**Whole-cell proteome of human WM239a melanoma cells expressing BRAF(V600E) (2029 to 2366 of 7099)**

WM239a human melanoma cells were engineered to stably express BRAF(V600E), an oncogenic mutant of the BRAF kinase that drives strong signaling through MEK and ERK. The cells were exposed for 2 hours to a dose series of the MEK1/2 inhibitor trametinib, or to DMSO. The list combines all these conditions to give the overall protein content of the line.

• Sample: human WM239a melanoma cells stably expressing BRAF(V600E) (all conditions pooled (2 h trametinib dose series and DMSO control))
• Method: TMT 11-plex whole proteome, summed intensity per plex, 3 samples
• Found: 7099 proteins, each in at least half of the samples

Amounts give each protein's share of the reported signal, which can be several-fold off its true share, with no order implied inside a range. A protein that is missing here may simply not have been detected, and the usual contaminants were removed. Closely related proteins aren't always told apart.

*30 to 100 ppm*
• AARS2, Alanine--tRNA ligase, mitochondrial
• ABCD3, ATP-binding cassette sub-family D member 3
• ABCF3, ATP-binding cassette sub-family F member 3
• AFG1L, AFG1-like ATPase
• AIFM2, Ferroptosis suppressor protein 1
• ALDH16A1, Aldehyde dehydrogenase family 16 member A1
• AP3M1, AP-3 complex subunit mu-1
• APOBEC3B, DNA dC->dU-editing enzyme APOBEC-3B
• APOO, MICOS complex subunit MIC26
• APP, Amyloid-beta precursor protein
• ARFGAP2, ADP-ribosylation factor GTPase-activating protein 2
• ARGLU1, Arginine and glutamate-rich protein 1
• ARHGAP4, Rho GTPase-activating protein 4
• ARID1A, AT-rich interactive domain-containing protein 1A
• ARL6IP1, ADP-ribosylation factor-like protein 6-interacting protein 1
• ARMCX3, Armadillo repeat-containing X-linked protein 3
• ARPP19, cAMP-regulated phosphoprotein 19
• ASH2L, Set1/Ash2 histone methyltransferase complex subunit ASH2
• ATP2B4, Plasma membrane calcium-transporting ATPase 4
• ATP6AP1, V-type proton ATPase subunit S1
• BIRC6, Dual E2 ubiquitin-conjugating enzyme/E3 ubiquitin-protein ligase BIRC6
• BRD4, Bromodomain-containing protein 4
• BRK1, Protein BRICK1
• BYSL, Bystin
• C1QTNF3, Complement C1q tumor necrosis factor-related protein 3
• C7orf25, UPF0415 protein C7orf25
• CAT, Catalase
• CC2D1B, Coiled-coil and C2 domain-containing protein 1B
• CCDC86, Coiled-coil domain-containing protein 86
• CCDC93, Coiled-coil domain-containing protein 93
• CDC23, Cell division cycle protein 23 homolog
• CDC42BPA, Serine/threonine-protein kinase MRCK alpha
• CDC42BPB, Serine/threonine-protein kinase MRCK beta
• CDK5, Cyclin-dependent kinase 5
• CELF1, CUGBP Elav-like family member 1
• CEMIP2, Cell surface hyaluronidase CEMIP2
• CERS2, Ceramide synthase 2
• CHD1, Chromodomain-helicase-DNA-binding protein 1
• CHMP4A, Charged multivesicular body protein 4a
• CHMP5, Charged multivesicular body protein 5
• CIAO1, Probable cytosolic iron-sulfur protein assembly protein CIAO1
• CIP2A, Protein CIP2A
• CLPP, ATP-dependent Clp protease proteolytic subunit, mitochondrial
• CNOT7, CCR4-NOT transcription complex subunit 7
• COA3, Cytochrome c oxidase assembly factor 3 homolog, mitochondrial
• COG4, Conserved oligomeric Golgi complex subunit 4
• COG5, Conserved oligomeric Golgi complex subunit 5
• COPG2, Coatomer subunit gamma-2
• COPS7A, COP9 signalosome complex subunit 7a
• CPPED1, Serine/threonine-protein phosphatase CPPED1
• CPSF1, Cleavage and polyadenylation specificity factor subunit 1
• CPSF3, Cleavage and polyadenylation specificity factor subunit 3
• CPSF7, Cleavage and polyadenylation specificity factor subunit 7
• CSTF1, Cleavage stimulation factor subunit 1
• CTBP1, C-terminal-binding protein 1
• CTNNBL1, Beta-catenin-like protein 1
• CUL4A, Cullin-4A
• CYB5B, Cytochrome b5 type B
• CYTH3, Cytohesin-3
• DAAM2, Disheveled-associated activator of morphogenesis 2
• DAG1, Dystroglycan 1
• DCAF13, DDB1- and CUL4-associated factor 13
• DCK, Deoxycytidine kinase
• DCTN3, Dynactin subunit 3
• DCTPP1, dCTP pyrophosphatase 1
• DDB2, DNA damage-binding protein 2
• DERL1, Derlin-1
• DHCR24, Delta(24)-sterol reductase
• DIABLO, Diablo IAP-binding mitochondrial protein
• DNAAF5, Dynein axonemal assembly factor 5
• DNAJC2, DnaJ homolog subfamily C member 2
• DNPEP, Aspartyl aminopeptidase
• DPM1, Dolichol-phosphate mannosyltransferase subunit 1
• DPP7, Dipeptidyl peptidase 2
• DUSP4, Dual specificity protein phosphatase 4
• DYNLL2, Dynein light chain 2, cytoplasmic
• EARS2, Nondiscriminating glutamyl-tRNA synthetase EARS2, mitochondrial
• ECI1, Enoyl-CoA delta isomerase 1, mitochondrial
• EGLN1, Egl nine homolog 1
• EIF2AK2, Interferon-induced, double-stranded RNA-activated protein kinase
• EIF2B2, Translation initiation factor eIF2B subunit beta
• EIF2B5, Translation initiation factor eIF2B subunit epsilon
• EIF4G3, Eukaryotic translation initiation factor 4 gamma 3
• EMC7, Endoplasmic reticulum membrane protein complex subunit 7
• EMG1, Ribosomal RNA small subunit methyltransferase NEP1
• EML2, Echinoderm microtubule-associated protein-like 2
• ERLEC1, Endoplasmic reticulum lectin 1
• ETHE1, Persulfide dioxygenase ETHE1, mitochondrial
• EXOC4, Exocyst complex component 4
• EXOSC6, Exosome complex component MTR3
• FAHD2A/FAHD2B, Oxaloacetate tautomerase FAHD2A, mitochondrial
• FAM50A, Protein FAM50A
• FAR1, Fatty acyl-CoA reductase 1
• FECH, Ferrochelatase, mitochondrial
• FHL2, Four and a half LIM domains protein 2
• FMN1, Formin-1
• FNTA, Protein farnesyltransferase/geranylgeranyltransferase type-1 subunit alpha
• FOXK1, Forkhead box protein K1
• FXR2, RNA-binding protein FXR2
• FYN, Tyrosine-protein kinase Fyn
• GALK1, Galactokinase
• GATAD2B, Transcriptional repressor p66-beta
• GBF1, Golgi-specific brefeldin A-resistance guanine nucleotide exchange factor 1
• GEMIN4, Gem-associated protein 4
• GFUS, GDP-L-fucose synthase
• GGA2, ADP-ribosylation factor-binding protein GGA2
• GIPC1, PDZ domain-containing protein GIPC1
• GLA, Alpha-galactosidase A
• GLG1, Golgi apparatus protein 1
• GMPPB, Mannose-1-phosphate guanylyltransferase catalytic subunit beta
• GNB2, Guanine nucleotide-binding protein G(I)/G(S)/G(T) subunit beta-2
• GNL1, Guanine nucleotide-binding protein-like 1
• GOLPH3, Golgi phosphoprotein 3
• GORASP2, Golgi reassembly-stacking protein 2
• GPD1L, Glycerol-3-phosphate dehydrogenase 1-like protein
• GRIPAP1, GRIP1-associated protein 1
• GTF2F1, General transcription factor IIF subunit 1
• HACD3, Very-long-chain (3R)-3-hydroxyacyl-CoA dehydratase 3
• HDAC4, Histone deacetylase 4
• HDHD5, Haloacid dehalogenase-like hydrolase domain-containing 5
• HMGA2, High mobility group protein HMGI-C
• HMGN2, Non-histone chromosomal protein HMG-17
• HMMR, Hyaluronan mediated motility receptor
• HOOK3, Protein Hook homolog 3
• HR, Lysine-specific demethylase hairless
• HSDL2, Hydroxysteroid dehydrogenase-like protein 2
• HSPA2, Heat shock-related 70 kDa protein 2
• HSPA4L, Heat shock 70 kDa protein 4L
• HYPK, Huntingtin-interacting protein K
• IK, Protein Red
• ILVBL, 2-hydroxyacyl-CoA lyase 2
• INTS3, Integrator complex subunit 3
• IQGAP2, Ras GTPase-activating-like protein IQGAP2
• IREB2, Iron-responsive element-binding protein 2
• IRF2BP2, Interferon regulatory factor 2-binding protein 2
• ISOC1, Isochorismatase domain-containing protein 1
• IST1, IST1 homolog
• ISYNA1, Inositol-3-phosphate synthase 1
• IVD, Isovaleryl-CoA dehydrogenase, mitochondrial
• KCNN4, Intermediate conductance calcium-activated potassium channel protein 4
• KDM1A, Lysine-specific histone demethylase 1A
• KIAA1191, Putative monooxygenase p33MONOX
• KIF13B, Kinesin-like protein KIF13B
• KIF4A, Chromosome-associated kinesin KIF4A
• KLHL12, Kelch-like protein 12
• KPNA6, Importin subunit alpha-7
• LAS1L, Ribosomal biogenesis protein LAS1L
• LGALS8, Galectin-8
• LGMN, Legumain
• LIG1, DNA ligase 1
• LIPA, Lysosomal acid lipase/cholesteryl ester hydrolase
• LPCAT2, Lysophosphatidylcholine acyltransferase 2
• LPP, Lipoma-preferred partner
• LSM12, Protein LSM12
• LSM14A, Protein LSM14 homolog A
• LSM14B, Protein LSM14 homolog B
• LSM3, U6 snRNA-associated Sm-like protein LSm3
• LUZP1, Leucine zipper protein 1
• LYPLAL1, Lysophospholipase-like protein 1
• LZIC, Protein LZIC
• MAD1L1, Mitotic spindle assembly checkpoint protein MAD1
• MAK16, Protein MAK16 homolog
• MAN1A2, Mannosyl-oligosaccharide 1,2-alpha-mannosidase IB
• MAVS, Mitochondrial antiviral-signaling protein
• MECP2, Methyl-CpG-binding protein 2
• MED23, Mediator of RNA polymerase II transcription subunit 23
• MEMO1, Protein MEMO1
• MICAL1, [F-actin]-monooxygenase MICAL1
• MICOS13, MICOS complex subunit MIC13
• MMS19, MMS19 nucleotide excision repair protein homolog
• MPHOSPH10, U3 small nucleolar ribonucleoprotein protein MPP10
• MPRIP, Myosin phosphatase Rho-interacting protein
• MRPL1, Large ribosomal subunit protein uL1m
• MRPL13, Large ribosomal subunit protein uL13m
• MRPL4, Large ribosomal subunit protein uL4m
• MRPL9, Large ribosomal subunit protein bL9m
• MRPS15, Small ribosomal subunit protein uS15m
• MRPS2, Small ribosomal subunit protein uS2m
• MRPS34, Small ribosomal subunit protein mS34
• MT2A/MT1G, Metallothionein-2
• MYO18A, Unconventional myosin-XVIIIa
• MYO6, Unconventional myosin-VI
• NDC80, Kinetochore protein NDC80 homolog
• NDUFA12, NADH dehydrogenase [ubiquinone] 1 alpha subcomplex subunit 12
• NDUFAF3, NADH dehydrogenase [ubiquinone] 1 alpha subcomplex assembly factor 3
• NDUFB4, NADH dehydrogenase [ubiquinone] 1 beta subcomplex subunit 4
• NDUFC2/NDUFC2-KCTD14, NADH dehydrogenase [ubiquinone] 1 subunit C2
• NDUFS8, NADH dehydrogenase [ubiquinone] iron-sulfur protein 8, mitochondrial
• NHP2, H/ACA ribonucleoprotein complex subunit 2
• NIBAN1, Protein Niban 1
• NIF3L1, NIF3-like protein 1
• NIPA2, Magnesium transporter NIPA2
• NME7, Nucleoside diphosphate kinase homolog 7
• NMI, N-myc-interactor
• NOA1, Nitric oxide-associated protein 1
• NOC3L, Nucleolar complex protein 3 homolog
• NOL6, Nucleolar protein 6
• NOP16, Nucleolar protein 16
• NPTN, Neuroplastin
• NSA2, Ribosome biogenesis protein NSA2 homolog
• NT5DC2, 5'-nucleotidase domain-containing protein 2
• NT5DC3, 5'-nucleotidase domain-containing protein 3
• NUDCD2, NudC domain-containing protein 2
• NUDT1, Oxidized purine nucleoside triphosphate hydrolase
• NUP43, Nucleoporin Nup43
• NUP85, Nuclear pore complex protein Nup85
• OGT, UDP-N-acetylglucosamine--peptide N-acetylglucosaminyltransferase 110 kDa subunit
• OSBPL8, Oxysterol-binding protein-related protein 8
• P4HA2, Prolyl 4-hydroxylase subunit alpha-2
• PAF1, RNA polymerase II-associated factor 1 homolog
• PAFAH1B2, Platelet-activating factor acetylhydrolase IB subunit alpha2
• PAIP2, Polyadenylate-binding protein-interacting protein 2
• PALM2AKAP2, PALM2-AKAP2 fusion protein
• PCYT2, Ethanolamine-phosphate cytidylyltransferase
• PDCL3, Phosducin-like protein 3
• PGP, Glycerol-3-phosphate phosphatase
• PGRMC2, Membrane-associated progesterone receptor component 2
• PHC2, Polyhomeotic-like protein 2
• PHLDB1, Pleckstrin homology-like domain family B member 1
• PIGS, GPI-anchor transamidase component PIGS
• PIK3R4, Phosphoinositide 3-kinase regulatory subunit 4
• PIP4K2C, Phosphatidylinositol 5-phosphate 4-kinase type-2 gamma
• PLBD2, Putative phospholipase B-like 2
• PLP1, Myelin proteolipid protein
• PLRG1, Pleiotropic regulator 1
• POLD1, DNA polymerase delta catalytic subunit
• POLE3, DNA polymerase epsilon subunit 3
• POLR1B, DNA-directed RNA polymerase I subunit RPA2
• POLR2C, DNA-directed RNA polymerase II subunit RPB3
• PPID, Peptidyl-prolyl cis-trans isomerase D
• PPIE, Peptidyl-prolyl cis-trans isomerase E
• PPIL3, Peptidyl-prolyl cis-trans isomerase-like 3
• PPM1A, Protein phosphatase 1A
• PPP3CA, Protein phosphatase 3 catalytic subunit alpha
• PPP3R1, Calcineurin subunit B type 1
• PPP4C, Serine/threonine-protein phosphatase 4 catalytic subunit
• PPP4R2, Serine/threonine-protein phosphatase 4 regulatory subunit 2
• PREB, Guanine nucleotide-exchange factor SEC12
• PRKRA, Interferon-inducible double-stranded RNA-dependent protein kinase activator A
• PRPF3, U4/U6 small nuclear ribonucleoprotein Prp3
• PRPF31, U4/U6 small nuclear ribonucleoprotein Prp31
• PSMD9, 26S proteasome non-ATPase regulatory subunit 9
• PTAR1, Protein prenyltransferase alpha subunit repeat-containing protein 1
• PTGR1, Prostaglandin reductase 1
• PTK2, Focal adhesion kinase 1
• PTMA, Prothymosin alpha
• PXN, Paxillin
• RABGAP1, Rab GTPase-activating protein 1
• RAI1, Retinoic acid-induced protein 1
• RANBP3, Ran-binding protein 3
• RAP1A, Ras-related protein Rap-1A
• RAP2B, Ras-related protein Rap-2b
• RASA3, Ras GTPase-activating protein 3
• RBBP9, Serine hydrolase RBBP9
• RBM15, RNA-binding protein 15
• RBM17, Splicing factor 45
• RBM22, Pre-mRNA-splicing factor RBM22
• RBM5, RNA-binding protein 5
• RETSAT, All-trans-retinol 13,14-reductase
• RFC3, Replication factor C subunit 3
• RIPK1, Receptor-interacting serine/threonine-protein kinase 1
• RNF130, E3 ubiquitin-protein ligase RNF130
• RPS6KA5, Ribosomal protein S6 kinase alpha-5
• RRP1, Ribosomal RNA processing protein 1 homolog A
• SAMD9, Sterile alpha motif domain-containing protein 9
• SAR1B, Small COPII coat GTPase SAR1B
• SCARB1, Scavenger receptor class B member 1
• SCPEP1, Retinoid-inducible serine carboxypeptidase
• SCRIB, Protein scribble homolog
• SDR39U1, Epimerase family protein SDR39U1
• SEC11A, Signal peptidase complex catalytic subunit SEC11A
• SEC24B, Protein transport protein Sec24B
• SF3B6, Splicing factor 3B subunit 6
• SH2B3, SH2B adapter protein 3
• SH3GLB1, Endophilin-B1
• SH3PXD2B, SH3 and PX domain-containing protein 2B
• SIN3A, Paired amphipathic helix protein Sin3a
• SLFN5, Schlafen family member 5
• SLK, STE20-like serine/threonine-protein kinase
• SMARCB1, SWI/SNF-related matrix-associated actin-dependent regulator of chromatin subfamily B member 1
• SMARCC2, SWI/SNF complex subunit SMARCC2
• SNAP23, Synaptosomal-associated protein 23
• SNX12, Sorting nexin-12
• SNX4, Sorting nexin-4
• SPATS2L, SPATS2-like protein
• SRGAP2, SLIT-ROBO Rho GTPase-activating protein 2
• SRPK1, SRSF protein kinase 1
• SRSF4, Serine/arginine-rich splicing factor 4
• SRXN1, Sulfiredoxin-1
• STAMBP, STAM-binding protein
• STAT6, Signal transducer and activator of transcription 6
• STRN, Striatin
• STX12, Syntaxin-12
• STXBP3, Syntaxin-binding protein 3
• STXBP5, Syntaxin-binding protein 5
• SYNJ2BP, Synaptojanin-2-binding protein
• TAOK3, Serine/threonine-protein kinase TAO3
• TBC1D13, TBC1 domain family member 13
• TBCD, Tubulin-specific chaperone D
• TCAF1, TRPM8 channel-associated factor 1
• THYN1, Thymocyte nuclear protein 1
• TIMM8B, Mitochondrial import inner membrane translocase subunit Tim8 B
• TM9SF4, Transmembrane 9 superfamily member 4
• TNIK, TRAF2 and NCK-interacting protein kinase
• TP53BP1, TP53-binding protein 1
• TPX2, Targeting protein for Xklp2
• TRIOBP, TRIO and F-actin-binding protein
• TRMT6, tRNA (adenine(58)-N(1))-methyltransferase non-catalytic subunit TRM6
• TRRAP, Transformation/transcription domain-associated protein
• TSPAN3, Tetraspanin-3
• TTLL12, Tubulin--tyrosine ligase-like protein 12
• TUBB4A, Tubulin beta-4A chain
• UAP1, UDP-N-acetylhexosamine pyrophosphorylase
• UBE2H, Ubiquitin-conjugating enzyme E2 H
• UBE2V2, Ubiquitin-conjugating enzyme E2 variant 2
• UBE2Z, Ubiquitin-conjugating enzyme E2 Z
• UBL5, Ubiquitin-like protein 5
• UBR5, E3 ubiquitin-protein ligase UBR5
• UCK2, Uridine-cytidine kinase 2
• UFD1, Ubiquitin recognition factor in ER-associated degradation protein 1
• UPF3B, Regulator of nonsense transcripts 3B
• UROD, Uroporphyrinogen decarboxylase
• USP47, Ubiquitin carboxyl-terminal hydrolase 47
• UTP4, U3 small nucleolar RNA-associated protein 4 homolog
• VPS26A, Vacuolar protein sorting-associated protein 26A
• WAPL, Wings apart-like protein homolog
• WASHC5, WASH complex subunit 5
• WBP2, WW domain-binding protein 2
• WDHD1, WD repeat and HMG-box DNA-binding protein 1
• WDR33, pre-mRNA 3' end processing protein WDR33
• WDR5, WD repeat-containing protein 5
• WDR75, WD repeat-containing protein 75
• WTAP, Pre-mRNA-splicing regulator WTAP
• ZC3H11A, Zinc finger CCCH domain-containing protein 11A
• ZC3H14, Zinc finger CCCH domain-containing protein 14
• ZC3H18, Zinc finger CCCH domain-containing protein 18
• ZC3H6, Zinc finger CCCH domain-containing protein 6
• ZFHX3, Zinc finger homeobox protein 3